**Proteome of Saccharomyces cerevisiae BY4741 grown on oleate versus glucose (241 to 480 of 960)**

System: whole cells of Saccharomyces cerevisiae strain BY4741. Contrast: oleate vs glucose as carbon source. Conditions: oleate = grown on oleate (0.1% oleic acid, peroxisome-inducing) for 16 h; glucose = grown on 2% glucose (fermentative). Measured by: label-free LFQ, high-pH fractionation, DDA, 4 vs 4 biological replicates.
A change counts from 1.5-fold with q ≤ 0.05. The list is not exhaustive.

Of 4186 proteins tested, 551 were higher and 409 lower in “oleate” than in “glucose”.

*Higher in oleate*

| gene | accession | protein | factor |
| --- | --- | --- | --- |
| BAT2 | P47176 | Branched-chain-amino-acid aminotransferase, cytosolic | 4x |
| GEP5 | Q12393 | Genetic interactor of prohibitin 5, mitochondrial | 4x |
| YBR255C-A | Q3E776 | Uncharacterized protein YBR255C-A | 4x |
| LEE1 | Q02799 | Zinc finger protein LEE1 | 3.9x |
| GUT2 | P32191 | Glycerol-3-phosphate dehydrogenase, mitochondrial | 3.8x |
| RRG7 | Q08774 | Required for respiratory growth protein 7, mitochondrial | 3.8x |
| GRX6 | Q12438 | Monothiol glutaredoxin-6 | 3.7x |
| RGI1 | P40043 | Respiratory growth induced protein 1 | 3.7x |
| MBA1 | P38300 | Inner membrane mitoribosome receptor MBA1, mitochondrial | 3.7x |
| GDH3 | P39708 | NADP-specific glutamate dehydrogenase 2 | 3.5x |
| LTE1 | P07866 | Guanine nucleotide exchange factor LTE1 | 3.5x |
| SDH4 | P37298 | Succinate dehydrogenase [ubiquinone] cytochrome b small subunit, mitochondrial | 3.5x |
| CWP1 | P28319 | Cell wall protein CWP1 | 3.5x |
| GYP8 | P43570 | GTPase-activating protein GYP8 | 3.5x |
| ATG19 | P35193 | Autophagy-related protein 19 | 3.4x |
| PUS9 | Q12069 | tRNA pseudouridine(32) synthase, mitochondrial | 3.4x |
| FZO1 | P38297 | Mitofusin FZO1 | 3.4x |
| UMP1 | P38293 | Proteasome maturation factor UMP1 | 3.4x |
| ESBP6 | P53918 | Uncharacterized transporter ESBP6 | 3.4x |
| ATP17 | Q06405 | ATP synthase subunit f, mitochondrial | 3.3x |
| UBC8 | P28263 | Ubiquitin-conjugating enzyme E2-24 kDa | 3.3x |
| PNS1 | Q12412 | Protein PNS1 | 3.3x |
| RKI1 | Q12189 | Ribose-5-phosphate isomerase | 3.3x |
| SHH4 | Q06236 | Mitochondrial inner membrane protein SHH4 | 3.3x |
| SNX41 | Q04053 | Sorting nexin-41 | 3.2x |
| YHB1 | P39676 | Flavohemoprotein | 3.2x |
| UFE1 | P41834 | Syntaxin UFE1 | 3.2x |
| SDH1 | Q00711 | Succinate dehydrogenase [ubiquinone] flavoprotein subunit, mitochondrial | 3.1x |
| TPP1 | Q03796 | Polynucleotide 3'-phosphatase | 3.1x |
| COX5A | P00424 | Cytochrome c oxidase subunit 5A, mitochondrial | 3.1x |
| PET9 | P18239 | ADP,ATP carrier protein 2 | 3.1x |
| EXP1 | Q07541 | ER export of PMA1 protein 1 | 3.1x |
| YCL042W | P25572 | Putative uncharacterized protein YCL042W | 3x |
| PYC1 | P11154 | Pyruvate carboxylase 1 | 3x |
| PEX5 | P35056 | Peroxisomal targeting signal receptor | 3x |
| CDC7 | P06243 | Cell division control protein 7 | 3x |
| RAD5 | P32849 | DNA repair protein RAD5 | 3x |
| ZDS2 | P54786 | Protein ZDS2 | 2.9x |
| SWR1 | Q05471 | Helicase SWR1 | 2.9x |
| AAC1 | P04710 | ADP,ATP carrier protein 1 | 2.9x |
| CIT1 | P00890 | Citrate synthase, mitochondrial | 2.9x |
| QCR10 | P37299 | Cytochrome b-c1 complex subunit 10, mitochondrial | 2.8x |
| PDR15 | Q04182 | ATP-dependent permease PDR15 | 2.8x |
| GLG2 | P47011 | Glycogenin-2 | 2.8x |
| CAT8 | P39113 | Regulatory protein CAT8 | 2.8x |
| COX13 | P32799 | Cytochrome c oxidase subunit 13, mitochondrial | 2.8x |
| NDI1 | P32340 | Rotenone-insensitive NADH-ubiquinone oxidoreductase, mitochondrial | 2.8x |
| OAR1 | P35731 | 3-oxoacyl-[acyl-carrier-protein] reductase | 2.8x |
| IMP2 | P46972 | Mitochondrial inner membrane protease subunit 2 | 2.7x |
| NOB1 | Q08444 | 20S-pre-rRNA D-site endonuclease NOB1 | 2.7x |
| AIM41 | Q12032 | Altered inheritance of mitochondria protein 41, mitochondrial | 2.7x |
| PCS60 | P38137 | Oxalate--CoA ligase | 2.7x |
| COX9 | P07255 | Cytochrome c oxidase subunit 9, mitochondrial | 2.7x |
| DAS1 | P47005 | F-box protein DAS1 | 2.7x |
| SPT23 | P35210 | Protein SPT23 | 2.7x |
| QCR6 | P00127 | Cytochrome b-c1 complex subunit 6, mitochondrial | 2.7x |
| ARG1 | P22768 | Argininosuccinate synthase | 2.7x |
| TRM112 | P53738 | Multifunctional methyltransferase subunit TRM112 | 2.7x |
| CYC3 | P06182 | Holocytochrome-c synthase | 2.7x |
| HEF3 | P53978 | Elongation factor 3B | 2.6x |
| NOP53 | Q12080 | Ribosome biogenesis protein NOP53 | 2.6x |
| OM14 | P38325 | Mitochondrial outer membrane protein OM14 | 2.6x |
| SOK1 | P40317 | Protein SOK1 | 2.6x |
| MIR1 | P23641 | Mitochondrial phosphate carrier protein | 2.6x |
| OMS1 | Q06668 | Methyltransferase OMS1, mitochondrial | 2.6x |
| FUM1 | P08417 | Fumarate hydratase, mitochondrial | 2.6x |
| RDS3 | Q06835 | Pre-mRNA-splicing factor RDS3 | 2.6x |
| KGD1 | P20967 | 2-oxoglutarate dehydrogenase, mitochondrial | 2.6x |
| ATP18 | P81450 | ATP synthase subunit J, mitochondrial | 2.6x |
| YPL108W | Q02872 | Uncharacterized protein YPL108W | 2.5x |
| MNL2 | Q12205 | Putative endoplasmic reticulum mannosidase MNL2 | 2.5x |
| PUT1 | P09368 | Proline dehydrogenase, mitochondrial | 2.5x |
| YPL107W | Q02873 | UPF0651 protein YPL107W, mitochondrial | 2.5x |
| YDL157C | Q12082 | Uncharacterized protein YDL157C, mitochondrial | 2.5x |
| ECM19 | Q06011 | Protein ECM19 | 2.5x |
| OM45 | P16547 | Mitochondrial outer membrane protein OM45 | 2.5x |
| REE1 | P40893 | Regulation of enolase protein 1 | 2.5x |
| TIM12 | P32830 | Mitochondrial import inner membrane translocase subunit TIM12 | 2.5x |
| SIP18 | P50263 | Protein SIP18 | 2.5x |
| HNT1 | Q04344 | Adenosine 5'-monophosphoramidase HNT1 | 2.5x |
| FET3 | P38993 | Iron transport multicopper oxidase FET3 | 2.5x |
| PEX6 | P33760 | Peroxisomal ATPase PEX6 | 2.5x |
| ATP25 | Q03153 | ATPase synthesis protein 25, mitochondrial | 2.5x |
| RRN11 | Q04712 | RNA polymerase I-specific transcription initiation factor RRN11 | 2.5x |
| COX12 | Q01519 | Cytochrome c oxidase subunit 12, mitochondrial | 2.5x |
| CCM1 | P48237 | Mitochondrial 15S rRNA processing factor CCM1 | 2.5x |
| PUF3 | Q07807 | mRNA-binding protein PUF3 | 2.5x |
| SDS23 | P53172 | Protein SDS23 | 2.5x |
| YOR304C-A | O14468 | Uncharacterized protein YOR304C-A | 2.5x |
| MRX6 | P48564 | MIOREX complex component 6 | 2.5x |
| MDM36 | Q06820 | Mitochondrial distribution and morphology protein 36 | 2.4x |
| CYB2 | P00175 | L-lactate dehydrogenase (cytochrome) | 2.4x |
| SIA1 | Q12212 | Protein SIA1 | 2.4x |
| AME1 | P38313 | Inner kinetochore subunit AME1 | 2.4x |
| HSP12 | P22943 | 12 kDa heat shock protein | 2.4x |
| COX6 | P00427 | Cytochrome c oxidase subunit 6, mitochondrial | 2.4x |
| TY4B-J/TY4B-P/TY4B-H | P47024 | Transposon Ty4-J Gag-Pol polyprotein | 2.4x |
| TRI1 | Q05024 | Protein TRI1 | 2.4x |
| ATP4 | P05626 | ATP synthase subunit 4, mitochondrial | 2.4x |
| COX1 | P00401 | Cytochrome c oxidase subunit 1 | 2.4x |
| SML1 | Q04964 | Ribonucleotide reductase inhibitor protein SML1 | 2.4x |
| GPT2 | P36148 | Glycerol-3-phosphate O-acyltransferase 2 | 2.4x |
| OMA1 | P36163 | Mitochondrial metalloendopeptidase OMA1 | 2.3x |
| ATG5 | Q12380 | Autophagy protein 5 | 2.3x |
| MIC10 | Q96VH5 | MICOS complex subunit MIC10 | 2.3x |
| TBS1 | P38114 | Uncharacterized transcriptional regulatory protein TBS1 | 2.3x |
| PNT1 | P38969 | Pentamidine resistance factor, mitochondrial | 2.3x |
| UBX3 | Q12229 | UBX domain-containing protein 3 | 2.3x |
| IRC21 | Q04772 | Increased recombination centers protein 21 | 2.3x |
| DLD1 | P32891 | D-lactate dehydrogenase [cytochrome] 1, mitochondrial | 2.3x |
| AGP1 | P25376 | General amino acid permease AGP1 | 2.3x |
| COX4 | P04037 | Cytochrome c oxidase subunit 4, mitochondrial | 2.3x |
| CTM1 | P38818 | Cytochrome c lysine N-methyltransferase 1 | 2.3x |
| ROM2 | P51862 | RHO1 GDP-GTP exchange protein 2 | 2.3x |
| TOP3 | P13099 | DNA topoisomerase 3 | 2.3x |
| NBL1 | Q3E7Y6 | N-terminal-borealin-like protein | 2.3x |
| MDH3 | P32419 | Malate dehydrogenase, peroxisomal | 2.3x |
| MPS2 | P53159 | Monopolar spindle protein 2 | 2.3x |
| COA3 | Q3E7B2 | Cytochrome c oxidase assembly factor 3, mitochondrial | 2.3x |
| CBF2 | P32504 | Centromere DNA-binding protein complex CBF3 subunit A | 2.3x |

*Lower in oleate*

| gene name | protein id | protein | factor |
| --- | --- | --- | --- |
| BDH2 | P39713 | Probable diacetyl reductase [(R)-acetoin forming] 2 | 2.8x |
| SCW4 | P53334 | Probable family 17 glucosidase SCW4 | 2.8x |
| SER33 | P40510 | D-3-phosphoglycerate dehydrogenase 2 | 2.7x |
| LYS20 | P48570 | Homocitrate synthase, cytosolic isozyme | 2.7x |
| YDL124W | Q07551 | NADPH-dependent alpha-keto amide reductase | 2.7x |
| BGL2 | P15703 | Glucan 1,3-beta-glucosidase | 2.6x |
| SAM2 | P19358 | S-adenosylmethionine synthase 2 | 2.6x |
| MHT1 | Q12525 | Homocysteine S-methyltransferase 1 | 2.6x |
| CRG1 | P38892 | Probable S-adenosylmethionine-dependent methyltransferase CRG1 | 2.5x |
| TOH1 | P46992 | Probable circularly permuted 1,3-beta-glucanase YJL171C | 2.5x |
| GND2 | P53319 | 6-phosphogluconate dehydrogenase, decarboxylating 2 | 2.5x |
| DDR48 | P18899 | Stress protein DDR48 | 2.5x |
| PHO13 | P19881 | 4-nitrophenylphosphatase | 2.5x |
| UGA2 | P38067 | Succinate-semialdehyde dehydrogenase [NADP(+)] | 2.5x |
| INO1 | P11986 | Inositol-3-phosphate synthase | 2.5x |
| FMS1 | P50264 | Polyamine oxidase FMS1 | 2.5x |
| RAD17 | P48581 | DNA damage checkpoint control protein RAD17 | 2.4x |
| YIR035C | P40579 | Uncharacterized oxidoreductase YIR035C | 2.4x |
| DET1 | Q99288 | Broad-range acid phosphatase DET1 | 2.4x |
| CTT1 | P06115 | Catalase T | 2.4x |
| RRD1 | P40454 | Serine/threonine-protein phosphatase 2A activator 1 | 2.4x |
| PDR5 | P33302 | Pleiotropic ABC efflux transporter of multiple drugs | 2.4x |
| YPL281C | YPL281C | ERR2 SGDID:S000006202, Chr XVI from 10870-9557, Genome Release 64-4-1, reverse complement, Verified ORF, Enolase, a phosphopyruvate hydratase | 2.4x |
| KAR2 | P16474 | Endoplasmic reticulum chaperone BiP | 2.4x |
| RCN1 | P36054 | Calcipressin-like protein | 2.3x |
| YIF1 | P53845 | Protein transport protein YIF1 | 2.3x |
| YDR109C | Q04585 | D-ribulokinase YDR109C | 2.3x |
| PML1 | Q07930 | Pre-mRNA leakage protein 1 | 2.3x |
| PAN5 | P38787 | 2-dehydropantoate 2-reductase | 2.3x |
| YCL012C | Q8J0M4 | UPF0357 protein YCL012C | 2.3x |
| SSA2 | P10592 | Heat shock protein SSA2 | 2.3x |
| INM1 | P38710 | Inositol monophosphatase 1 | 2.3x |
| HEM1 | P09950 | 5-aminolevulinate synthase, mitochondrial | 2.3x |
| BAT1 | P38891 | Branched-chain-amino-acid aminotransferase, mitochondrial | 2.3x |
| YLR257W | Q06146 | Uncharacterized protein YLR257W | 2.3x |
| GAD1 | Q04792 | Glutamate decarboxylase | 2.3x |
| NNR1 | P40165 | NAD(P)H-hydrate epimerase | 2.3x |
| TDA1 | Q03533 | Serine/threonine-protein kinase TDA1 | 2.2x |
| ECM10 | P39987 | Heat shock protein SSC3, mitochondrial | 2.2x |
| DIG1 | Q03063 | Down-regulator of invasive growth 1 | 2.2x |
| HSP33 | Q08914 | Probable glutathione-independent glyoxalase HSP33 | 2.2x |
| RAD52 | P06778 | DNA repair and recombination protein RAD52 | 2.2x |
| BAP3 | P41815 | Valine amino-acid permease | 2.2x |
| SRX1 | P36077 | Sulfiredoxin | 2.2x |
| CSE2 | P33308 | Mediator of RNA polymerase II transcription subunit 9 | 2.2x |
| PIG2 | P40187 | GSY2-interacting protein PIG2 | 2.2x |
| DUR1,2 | P32528 | Urea amidolyase | 2.2x |
| NHP2 | P32495 | H/ACA ribonucleoprotein complex subunit NHP2 | 2.2x |
| SLT2 | Q00772 | Mitogen-activated protein kinase SLT2/MPK1 | 2.2x |
| UGP1 | P32861 | UTP--glucose-1-phosphate uridylyltransferase | 2.2x |
| CCS1 | P40202 | Superoxide dismutase 1 copper chaperone | 2.2x |
| YLR179C | Q06252 | Uncharacterized protein YLR179C | 2.2x |
| SSE2 | P32590 | Heat shock protein homolog SSE2 | 2.2x |
| AHP1 | P38013 | Peroxiredoxin AHP1 | 2.2x |
| GND1 | P38720 | 6-phosphogluconate dehydrogenase, decarboxylating 1 | 2.2x |
| IML2 | P47031 | Inclusion body clearance protein IML2 | 2.1x |
| STE4 | P18851 | Guanine nucleotide-binding protein subunit beta | 2.1x |
| SHE3 | P38272 | SWI5-dependent HO expression protein 3 | 2.1x |
| DTD1 | Q07648 | D-aminoacyl-tRNA deacylase | 2.1x |
| TSA2 | Q04120 | Peroxiredoxin TSA2 | 2.1x |
| DAK1 | P54838 | Dihydroxyacetone kinase 1 | 2.1x |
| GZF3 | P42944 | Protein GZF3 | 2.1x |
| GAL83 | Q04739 | SNF1 protein kinase subunit beta-3 | 2.1x |
| PTK2 | P47116 | Serine/threonine-protein kinase PTK2/STK2 | 2.1x |
| SUN4 | P53616 | Probable secreted beta-glucosidase SUN4 | 2.1x |
| NBP35 | P52920 | Cytosolic Fe-S cluster assembly factor NBP35 | 2.1x |
| OAC1 | P32332 | Mitochondrial oxaloacetate transport protein | 2.1x |
| ARD1 | P07347 | N-terminal acetyltransferase A complex catalytic subunit ARD1 | 2.1x |
| YGL117W | P53133 | Uncharacterized protein YGL117W | 2.1x |
| PEP12 | P32854 | Syntaxin PEP12 | 2.1x |
| THI20 | Q08224 | Hydroxymethylpyrimidine/phosphomethylpyrimidine kinase THI20 | 2.1x |
| INN1 | P53901 | Ingression protein 1 | 2x |
| NHA1 | Q99271 | Na(+)/H(+) antiporter | 2x |
| YHR022C | P38763 | Uncharacterized protein YHR022C | 2x |
| CYS4 | P32582 | Cystathionine beta-synthase | 2x |
| FSH1 | P38777 | Family of serine hydrolases 1 | 2x |
| IFH1 | P39520 | Protein IFH1 | 2x |
| YPL247C | Q12523 | WD repeat-containing protein YPL247C | 2x |
| YLR225C | Q05948 | Uncharacterized SVF1-like protein YLR225C | 2x |
| YGP1 | P38616 | Protein YGP1 | 2x |
| GRE3 | P38715 | NADPH-dependent aldose reductase GRE3 | 2x |
| GTT1 | P40582 | Glutathione S-transferase 1 | 2x |
| PRE2 | P30656 | Proteasome subunit beta type-5 | 2x |
| YPR1 | Q12458 | Aldehyde reductase YPR1 | 2x |
| BAR1 | P12630 | Barrierpepsin | 2x |
| ATE1 | P16639 | Arginyl-tRNA--protein transferase 1 | 2x |
| GRE1 | Q08969 | Protein GRE1 | 2x |
| CHA1 | P25379 | Catabolic L-serine/threonine dehydratase | 2x |
| GCY1 | P14065 | Glycerol 2-dehydrogenase (NADP(+)) | 2x |
| TSR3 | Q12094 | 18S rRNA aminocarboxypropyltransferase | 2x |
| SOL3 | P38858 | 6-phosphogluconolactonase 3 | 2x |
| JIP4 | Q03361 | Uncharacterized protein JIP4 | 2x |
| SAM1 | P10659 | S-adenosylmethionine synthase 1 | 2x |
| ECM4 | P36156 | Glutathione S-transferase omega-like 2 | 2x |
| UFD1 | P53044 | Ubiquitin fusion degradation protein 1 | 2x |
| URA10 | P30402 | Orotate phosphoribosyltransferase 2 | 2x |
| RTC3 | P38804 | Restriction of telomere capping protein 3 | 2x |
| SFP1 | P32432 | Transcription factor SFP1 | 1.9x |
| GCG1 | P32656 | Glutathione-specific gamma-glutamylcyclotransferase | 1.9x |
| DIG2 | Q03373 | Down-regulator of invasive growth 2 | 1.9x |
| UBC4 | P15731 | Ubiquitin-conjugating enzyme E2 4 | 1.9x |
| ERG13 | P54839 | Hydroxymethylglutaryl-CoA synthase | 1.9x |
| SCJ1 | P25303 | DnaJ-related protein SCJ1 | 1.9x |
| SIL1 | Q08199 | Nucleotide exchange factor SIL1 | 1.9x |
| SCS7 | Q03529 | Ceramide very long chain fatty acid hydroxylase SCS7 | 1.9x |
| GOR1 | P53839 | Glyoxylate reductase 1 | 1.9x |
| TKL2 | P33315 | Transketolase 2 | 1.9x |
| RAD7 | P06779 | DNA repair protein RAD7 | 1.9x |
| PRE3 | P38624 | Proteasome subunit beta type-1 | 1.9x |
| GPX2 | P38143 | Glutathione peroxidase-like peroxiredoxin 2 | 1.9x |
| CCL1 | P37366 | Cyclin CCL1 | 1.9x |
| MSI1 | P13712 | Histone-binding protein MSI1 | 1.9x |
| NAT5 | Q08689 | N-alpha-acetyltransferase NAT5 | 1.9x |
| GIM5 | Q04493 | Prefoldin subunit 5 | 1.9x |
| BNA5 | Q05979 | Kynureninase | 1.9x |
| YJR149W | P47177 | Putative nitronate monooxygenase | 1.9x |
| APD1 | P38281 | Actin patches distal protein 1 | 1.9x |
| HST1 | P53685 | NAD-dependent protein deacetylase HST1 | 1.9x |
| YEH2 | Q07950 | Sterol esterase 2 | 1.9x |
| CIS3 | P47001 | Cell wall mannoprotein CIS3 | 1.9x |